# Akkermansia muciniphila Large ribosomal subunit protein bL32 (rpmF) [B2UMG0]

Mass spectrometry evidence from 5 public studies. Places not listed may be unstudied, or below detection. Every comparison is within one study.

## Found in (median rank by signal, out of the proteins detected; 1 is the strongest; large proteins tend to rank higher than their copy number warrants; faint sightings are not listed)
- cultured cells  rank 460 of 1400 (4 studies, 240 to 590)
- feces (Mus musculus with Bacteroides caecimuris with Akkermansia muciniphila)  rank 2100 of 3900 (1 study)

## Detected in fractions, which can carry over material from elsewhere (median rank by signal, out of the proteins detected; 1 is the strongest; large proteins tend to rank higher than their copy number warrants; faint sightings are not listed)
- cultured cells, extracellular vesicles  rank 420 of 1500 (1 study)

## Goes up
- added Akkermansia muciniphila vs Bacteroides caecimuris alone, in control mice [feces of gnotobiotic mice colonized with Bacteroides caecimuris]: quantified only in wild type, +Akkermansia (n=6)